**Lipid species in plasma of chow-fed C57BL/6J mice**

Plasma from C57BL/6J mice on standard chow was collected after a 2-hour fast. Lipids were extracted in isopropanol and profiled by C8 reversed-phase LC-MS in positive ion mode, which covers phospholipids, sphingomyelins, ceramides, cholesteryl esters and glycerolipids.

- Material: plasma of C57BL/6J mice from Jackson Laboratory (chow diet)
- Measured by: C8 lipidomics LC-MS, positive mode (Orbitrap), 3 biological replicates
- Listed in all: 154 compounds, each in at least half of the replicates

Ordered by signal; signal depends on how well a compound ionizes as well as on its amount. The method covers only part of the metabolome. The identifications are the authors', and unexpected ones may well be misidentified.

- LPC 16:0
- LPC 18:2
- LPC 20:3
- PC 34:2
- LPC 18:0
- PC 36:2
- LPC 18:1
- PC 38:6
- PC 34:1
- PC 36:4
- LPC 22:6
- LPC 20:4
- PC 36:3
- PC 38:4
- CE 18:2
- TG 52:3
- PC 40:6
- CE 20:4
- PC 40:9
- TG 52:4
- TG 54:4
- TG 52:2
- CE 22:6
- PC 16:0_20:4
- PC 36:1
- TG 56:8
- LPC 16:1
- CE 20:5
- TG 56:7
- TG 54:5
- TG 50:2
- PC 38:3
- PC 34:3
- TG 54:3
- TG 50:3
- PC 32:0
- TG 52:5
- CE 18:1
- SM 18:1;O2/16:0
- TG 50:1
- LPE 22:6
- TG 54:6
- TG 54:7
- LPE 16:0
- LPE 18:2
- SM 18:1;O2/22:0
- PC 38:2
- PC 32:1
- LPE 18:0
- CE 18:3
- LPE 20:4
- LPC 14:0
- TG 56:6
- CE 20:3
- TG 58:8
- TG 58:10
- TG 54:2
- PC P-36:3 or PC O-36:4
- PC 34:0
- TG 56:9
- TG 52:1
- CE 16:1
- PC P-34:1 or PC O-34:2
- TG 50:4
- PC 40:10
- PE 38:6
- SM 18:1;O2/24:0
- TG 56:4
- LPE 18:1
- TG 48:2
- PC P-16:0/20:4 or PC O-16:1/20:4
- TG 48:1
- TG 60:12
- TG 52:6
- PC P-34:1
- SM 18:1;O2/16:1
- TG 58:11
- TG 58:7
- CE 16:0
- TG 56:3
- TG 48:0
- PE 38:4
- PE 36:2
- PC 32:2
- TG 54:8
- PC P-38:3 or PC O-38:4
- PC P-36:1 or PC O-36:2
- SM 18:1;O2/18:0
- PC P-36:5
- PC P-38:6 or PC O-38:7
- PE P-38:6 or PE O-38:7
- PE P-40:6 or PE O-40:7
- CE 22:4
- TG 50:0
- CE 22:5
- PE 38:5
- PE 40:6
- PC P-34:2 or PC O-34:3
- TG 46:0
- MG 18:0
- DG 36:3
- SM 18:1;O2/20:0
- PC 36:0
- PI 34:0
- PC P-40:6 or PC O-40:7
- TG 56:2
- DG 32:0
- PS 18:0_22:6
- TG 48:3
- PE 36:4
- PC 30:0
- TG 58:6
- PE P-38:4 or PE O-38:5
- PE 36:3
- DG 36:2
- PE P-44:12 or PE O-44:13
- DG 34:2
- DG 36:0
- PE P-36:4 or PE O-36:5
- TG 44:0
- DG 36:4
- Cer 18:1;O2/22:0
- PS 34:0
- DG 34:1
- MG 16:1
- TG 52:0
- TG 52:7
- PC 34:4
- PC P-38:5 or PC O-38:6
- TG 46:1
- Cer 18:1;O2/24:0
- PE 34:0
- DG 34:0
- Cer 18:1;O2/24:1
- PE P-36:2 or PE O-36:3
- PC P-36:0 or PC O-36:1
- SM 18:1;O2/14:0
- PE P-38:5 or PE O-38:6
- PE 36:1
- TG 46:2
- PE P-34:1 or PE O-34:2
- TG 42:0
- DG 34:3
- TG 48:4
- PS P-36:1 or PS O-36:2
- PE P-34:2 or PE O-34:3
- PS P-36:0 or PS O-36:1
- SM 18:1;O2/18:2
- DG 38:5
- DG 36:1
- Cer 18:1;O2/16:0
- DG 30:0
- TG 46:3
- DG 32:1

Lysophosphatidylcholines and phosphatidylcholines lead, followed by cholesteryl esters and triglycerides, as expected for lipoprotein-rich plasma. Positive-mode electrospray favours choline-containing lipids, so ranks between lipid classes do not reflect their relative amounts.